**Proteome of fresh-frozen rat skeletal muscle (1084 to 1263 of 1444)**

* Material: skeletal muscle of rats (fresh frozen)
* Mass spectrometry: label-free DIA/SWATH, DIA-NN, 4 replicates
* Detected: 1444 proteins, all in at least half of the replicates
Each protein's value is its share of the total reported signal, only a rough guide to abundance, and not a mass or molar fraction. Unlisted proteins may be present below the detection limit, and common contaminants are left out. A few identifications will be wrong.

| gene | protein | share (ppm) | found in |
| --- | --- | --- | --- |
| Ube2b | Ubiquitin-conjugating enzyme E2 B | 14 | 4/4 |
| Rap1b | Ras-related protein Rap-1b | 14 | 4/4 |
| Pcolce | Procollagen C-endopeptidase enhancer 1 | 14 | 3/4 |
| Eif3b | Eukaryotic translation initiation factor 3 subunit B | 14 | 3/4 |
| Hyou1 | Hypoxia up-regulated protein 1 | 14 | 3/4 |
| Snu13 | NHP2-like protein 1 | 14 | 3/4 |
| Pde4d | 3',5'-cyclic-AMP phosphodiesterase 4D | 14 | 3/4 |
| Asrgl1 | Isoaspartyl peptidase/L-asparaginase | 14 | 4/4 |
| Trip10 | Cdc42-interacting protein 4 | 14 | 4/4 |
| Vps26a | Vacuolar protein sorting-associated protein 26A | 14 | 3/4 |
| Sae1 | SUMO-activating enzyme subunit 1 | 14 | 3/4 |
| Strn3 | Striatin-3 | 14 | 3/4 |
| Elavl1 | ELAV-like protein 1 | 14 | 4/4 |
| Nfs1 | Cysteine desulfurase | 14 | 3/4 |
| Map1lc3b/Map1lc3a | Microtubule-associated protein 1 light chain 3 beta | 14 | 4/4 |
| Cpped1 | Serine/threonine-protein phosphatase CPPED1 | 14 | 4/4 |
| Lifr | Leukemia inhibitory factor receptor | 14 | 4/4 |
| Prps1 | Ribose-phosphate pyrophosphokinase 1 | 14 | 3/4 |
| Aldh7a1 | Alpha-aminoadipic semialdehyde dehydrogenase | 14 | 4/4 |
| Oat | Ornithine aminotransferase, mitochondrial | 14 | 3/4 |
| Bst2 | Bone marrow stromal antigen 2 | 14 | 3/4 |
| Lasp1 | LIM and SH3 domain protein 1 | 14 | 2/4 |
| Hsd17b4 | Peroxisomal multifunctional enzyme type 2 | 14 | 3/4 |
| Tsg101 | Tumor susceptibility gene 101 protein | 14 | 3/4 |
| Ccdc47 | PAT complex subunit CCDC47 | 14 | 3/4 |
| Gmfb | Glia maturation factor beta | 13 | 4/4 |
| Psap | Prosaposin | 13 | 2/4 |
| Adprhl1 | Inactive ADP-ribosyltransferase ARH2 | 13 | 4/4 |
| Epn2 | Epsin-2 | 13 | 2/4 |
| Ubac1 | Ubiquitin-associated domain-containing protein 1 | 13 | 4/4 |
| Lnpep | Leucyl-cystinyl aminopeptidase | 13 | 4/4 |
| Rpl28 | Large ribosomal subunit protein eL28 | 13 | 3/4 |
| Ago2 | Protein argonaute-2 | 13 | 4/4 |
| Kif1b | Kinesin-like protein KIF1B | 13 | 3/4 |
| Ndufaf4 | NADH dehydrogenase [ubiquinone] 1 alpha subcomplex assembly factor 4 | 13 | 4/4 |
| Aimp2 | Aminoacyl tRNA synthase complex-interacting multifunctional protein 2 | 13 | 4/4 |
| Ppp3r1 | Calcineurin subunit B type 1 | 13 | 3/4 |
| Aga | N(4)-(Beta-N-acetylglucosaminyl)-L-asparaginase | 13 | 2/4 |
| Rbbp7 | Histone-binding protein RBBP7 | 13 | 4/4 |
| Erp29 | Endoplasmic reticulum resident protein 29 | 13 | 4/4 |
| Mcts1 | Malignant T-cell-amplified sequence 1 | 13 | 4/4 |
| Nucb1 | Nucleobindin-1 | 13 | 3/4 |
| Dync1li1 | Cytoplasmic dynein 1 light intermediate chain 1 | 13 | 3/4 |
| Pitpna | Phosphatidylinositol transfer protein alpha isoform | 13 | 4/4 |
| Preb | Guanine nucleotide-exchange factor SEC12 | 13 | 3/4 |
| Pclo | Protein piccolo | 13 | 3/4 |
| Slc27a1 | Long-chain fatty acid transport protein 1 | 13 | 3/4 |
| Ftl1/Ripor2 | Ferritin light chain 1 | 13 | 3/4 |
| Steap4 | Metalloreductase STEAP4 | 13 | 3/4 |
| Farsa | Phenylalanine--tRNA ligase alpha subunit | 13 | 4/4 |
| Raf1 | RAF proto-oncogene serine/threonine-protein kinase | 13 | 3/4 |
| Atp6v1b2 | V-type proton ATPase subunit B, brain isoform | 13 | 4/4 |
| Atad3a | ATPase family AAA domain-containing protein 3A | 13 | 4/4 |
| Prune1 | Exopolyphosphatase PRUNE1 | 13 | 4/4 |
| Lgals3 | Galectin-3 | 13 | 2/4 |
| Tor1aip1 | Torsin-1A-interacting protein 1 | 13 | 4/4 |
| Arpc5 | Actin-related protein 2/3 complex subunit 5 | 13 | 3/4 |
| Sarnp | SAP domain-containing ribonucleoprotein | 13 | 4/4 |
| Selenow | Selenoprotein W | 13 | 4/4 |
| Eif3i | Eukaryotic translation initiation factor 3 subunit I | 13 | 4/4 |
| Tomm34 | Mitochondrial import receptor subunit TOM34 | 12 | 4/4 |
| Arpc5l | Actin-related protein 2/3 complex subunit 5-like protein | 12 | 3/4 |
| Spr | Sepiapterin reductase | 12 | 3/4 |
| Ap2b1 | AP-2 complex subunit beta | 12 | 3/4 |
| Sncg | Gamma-synuclein | 12 | 2/4 |
| Tars1 | Threonine--tRNA ligase 1, cytoplasmic | 12 | 3/4 |
| Aldh3a2 | Aldehyde dehydrogenase family 3 member A2 | 12 | 4/4 |
| Brinp1 | BMP/retinoic acid-inducible neural-specific protein 1 | 12 | 2/4 |
| Camk2d | Calcium/calmodulin-dependent protein kinase type II subunit delta | 12 | 3/4 |
| Rras | Ras-related protein R-Ras | 12 | 3/4 |
| Rnf123 | E3 ubiquitin-protein ligase RNF123 | 12 | 3/4 |
| Pcyt2 | Ethanolamine-phosphate cytidylyltransferase | 12 | 4/4 |
| Psmb9 | Proteasome subunit beta type-9 | 12 | 2/4 |
| Hmgb2 | High mobility group protein B2 | 12 | 4/4 |
| Myl9 | Myosin regulatory light polypeptide 9 | 12 | 3/4 |
| Mrpl37 | Large ribosomal subunit protein mL37 | 12 | 2/4 |
| Cand1 | Cullin-associated NEDD8-dissociated protein 1 | 12 | 4/4 |
| Xpo1 | Exportin-1 | 12 | 3/4 |
| Scpep1 | Retinoid-inducible serine carboxypeptidase | 12 | 2/4 |
| Rps24 | Small ribosomal subunit protein eS24 | 12 | 4/4 |
| Myl4 | Myosin light chain 4 | 12 | 3/4 |
| Entpd2 | Ectonucleoside triphosphate diphosphohydrolase 2 | 12 | 4/4 |
| Apex1 | DNA repair nuclease/redox regulator APEX1 | 12 | 3/4 |
| Nefh | Neurofilament heavy polypeptide | 11 | 3/4 |
| Plgrkt | Plasminogen receptor (KT) | 11 | 3/4 |
| Arhgef11 | Rho guanine nucleotide exchange factor 11 | 11 | 2/4 |
| Pex19 | Peroxisomal biogenesis factor 19 | 11 | 3/4 |
| Timm8b | Mitochondrial import inner membrane translocase subunit Tim8 B | 11 | 4/4 |
| Tpd52l2 | Tumor protein D54 | 11 | 4/4 |
| Abhd16a | Phosphatidylserine lipase ABHD16A | 11 | 3/4 |
| Col3a1 | Collagen alpha-1(III) chain | 11 | 3/4 |
| Enpp1 | Ectonucleotide pyrophosphatase/phosphodiesterase family member 1 | 11 | 2/4 |
| Rbmx | RNA-binding motif protein, X chromosome | 11 | 4/4 |
| Dlgap2 | Disks large-associated protein 2 | 11 | 3/4 |
| C9 | Complement component C9 | 11 | 4/4 |
| Psmb3 | Proteasome subunit beta type-3 | 11 | 3/4 |
| Atp6v1e1 | V-type proton ATPase subunit E 1 | 11 | 4/4 |
| Hbs1l | HBS1-like protein | 11 | 3/4 |
| Prrc1 | Protein PRRC1 | 11 | 3/4 |
| Nae1 | NEDD8-activating enzyme E1 regulatory subunit | 11 | 3/4 |
| Ppm1e | Protein phosphatase 1E | 11 | 2/4 |
| Exoc4 | Exocyst complex component 4 | 11 | 4/4 |
| Dpysl3 | Dihydropyrimidinase-related protein 3 | 11 | 3/4 |
| Caprin1 | Caprin-1 | 11 | 3/4 |
| Capn3 | Calpain-3 | 11 | 4/4 |
| P20759 | Ig gamma-1 chain C region | 10 | 3/4 |
| Abcb7 | Iron-sulfur clusters transporter ABCB7, mitochondrial | 10 | 2/4 |
| Gsta4 | Glutathione S-transferase alpha-4 | 10 | 3/4 |
| Cttn | Src substrate cortactin | 10 | 3/4 |
| Lypla2 | Acyl-protein thioesterase 2 | 10 | 4/4 |
| Mlycd | Malonyl-CoA decarboxylase, mitochondrial | 10 | 3/4 |
| Rpl39 | Large ribosomal subunit protein eL39 | 10 | 4/4 |
| Cst3 | Cystatin-C | 10 | 3/4 |
| Ciapin1 | Anamorsin | 9.8 | 3/4 |
| Arf5 | ADP-ribosylation factor 5 | 9.7 | 3/4 |
| Them4 | Acyl-coenzyme A thioesterase THEM4 | 9.6 | 2/4 |
| Naxd | ATP-dependent (S)-NAD(P)H-hydrate dehydratase | 9.6 | 3/4 |
| Nap1l1 | Nucleosome assembly protein 1-like 1 | 9.6 | 4/4 |
| Hnrnpf | Heterogeneous nuclear ribonucleoprotein F | 9.6 | 2/4 |
| Dpp7 | Dipeptidyl peptidase 2 | 9.6 | 3/4 |
| Eif3e | Eukaryotic translation initiation factor 3 subunit E | 9.5 | 4/4 |
| Plcd1 | 1-phosphatidylinositol 4,5-bisphosphate phosphodiesterase delta-1 | 9.5 | 4/4 |
| Lamp1 | Lysosome-associated membrane glycoprotein 1 | 9.5 | 2/4 |
| Tubb2b | Tubulin beta-2B chain | 9.5 | 3/4 |
| Clybl | Citramalyl-CoA lyase, mitochondrial | 9.5 | 3/4 |
| Hdlbp | Vigilin | 9.5 | 4/4 |
| Capg | Macrophage-capping protein | 9.4 | 4/4 |
| Eif4a3 | Eukaryotic initiation factor 4A-III | 9.4 | 3/4 |
| Dnm2 | Dynamin-2 | 9.4 | 4/4 |
| Alkbh3 | Alpha-ketoglutarate-dependent dioxygenase alkB homolog 3 | 9.3 | 3/4 |
| Pacsin2 | Protein kinase C and casein kinase substrate in neurons 2 protein | 9.3 | 4/4 |
| Ptpmt1 | Phosphatidylglycerophosphatase and protein-tyrosine phosphatase 1 | 9.2 | 3/4 |
| Fbxo6 | F-box only protein 6 | 9.1 | 3/4 |
| Rps6ka1 | Ribosomal protein S6 kinase alpha-1 | 9.1 | 3/4 |
| Metap2 | Methionine aminopeptidase 2 | 9.1 | 3/4 |
| Ssb | Lupus La protein homolog | 9.1 | 3/4 |
| Lpp | Lipoma-preferred partner homolog | 9.1 | 3/4 |
| RT1-Aw2 | Class I histocompatibility antigen, Non-RT1.A alpha-1 chain | 9.1 | 3/4 |
| Wdr81 | WD repeat-containing protein 81 | 9 | 2/4 |
| Emc2 | ER membrane protein complex subunit 2 | 8.9 | 3/4 |
| Impa2 | Inositol monophosphatase 2 | 8.9 | 3/4 |
| Mapk14 | Mitogen-activated protein kinase 14 | 8.9 | 3/4 |
| Uggt1 | UDP-glucose:glycoprotein glucosyltransferase 1 | 8.9 | 4/4 |
| Clasp2 | CLIP-associating protein 2 | 8.8 | 3/4 |
| Sorbs2 | Sorbin and SH3 domain-containing protein 2 | 8.8 | 3/4 |
| Hspa13 | Heat shock 70 kDa protein 13 | 8.8 | 2/4 |
| Rab12 | Ras-related protein Rab-12 | 8.8 | 3/4 |
| Man2c1 | Alpha-mannosidase 2C1 | 8.6 | 3/4 |
| Afg1l | AFG1-like ATPase | 8.4 | 4/4 |
| Cbr4 | 3-oxoacyl-[acyl-carrier-protein] reductase | 8.4 | 4/4 |
| Camkk1 | Calcium/calmodulin-dependent protein kinase kinase 1 | 8.3 | 2/4 |
| Uba3 | NEDD8-activating enzyme E1 catalytic subunit | 8.2 | 2/4 |
| Mtarc2 | Mitochondrial amidoxime reducing component 2 | 8.2 | 4/4 |
| Csnk2b | Casein kinase II subunit beta | 8.2 | 2/4 |
| Syn2 | Synapsin-2 | 8.2 | 2/4 |
| L3mbtl2 | Lethal(3)malignant brain tumor-like protein 2 | 8.1 | 2/4 |
| Fam136a | Protein FAM136A | 8.1 | 3/4 |
| Gas7 | Growth arrest-specific protein 7 | 8.1 | 2/4 |
| Nt5e | 5'-nucleotidase | 7.9 | 3/4 |
| Abcb8 | Mitochondrial potassium channel ATP-binding subunit | 7.8 | 3/4 |
| Acaa1a | 3-ketoacyl-CoA thiolase A, peroxisomal | 7.8 | 2/4 |
| Snrnp200 | U5 small nuclear ribonucleoprotein 200 kDa helicase | 7.8 | 2/4 |
| Kat7 | Histone acetyltransferase KAT7 | 7.8 | 2/4 |
| Esyt1 | Extended synaptotagmin-1 | 7.7 | 3/4 |
| Rab6a | Ras-related protein Rab-6A | 7.5 | 2/4 |
| Gpcpd1 | Glycerophosphocholine phosphodiesterase GPCPD1 | 7.5 | 2/4 |
| Khsrp | Far upstream element-binding protein 2 | 7.5 | 3/4 |
| Cul3 | Cullin-3 | 7.5 | 4/4 |
| Dusp29 | Dual specificity phosphatase 29 | 7.5 | 2/4 |
| Ccdc51 | Mitochondrial potassium channel | 7.4 | 3/4 |
| Septin9 | Septin-9 | 7.4 | 3/4 |
| Rbp4 | Retinol-binding protein 4 | 7.4 | 2/4 |
| Nlrx1 | NLR family member X1 | 7.3 | 3/4 |
| Crym | Ketimine reductase mu-crystallin | 7.3 | 3/4 |
| Lgals5 | Galectin-5 | 7.3 | 3/4 |
| Rnf114 | E3 ubiquitin-protein ligase RNF114 | 7.2 | 3/4 |
| Hmbs | Porphobilinogen deaminase | 7.2 | 3/4 |
| Clta | Clathrin light chain A | 7.2 | 2/4 |
| Prepl | Prolyl endopeptidase-like | 7.2 | 3/4 |
| Ntmt1 | N-terminal Xaa-Pro-Lys N-methyltransferase 1 | 7 | 3/4 |